UTP18 Utp18p in Candida albicans

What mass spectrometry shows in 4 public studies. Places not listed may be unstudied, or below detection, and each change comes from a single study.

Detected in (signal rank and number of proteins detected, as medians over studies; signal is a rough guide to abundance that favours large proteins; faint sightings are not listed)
cultured cells [rank 1100 of 3600 (3 studies, 1100 to 1700)]
bone marrow-derived macrophages (Mus musculus with Candida albicans) [rank 5700 of 9300 (1 study)]

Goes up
Candida albicans SC5314 cells; Spider medium vs YNB minimal medium: 2-fold (n=4)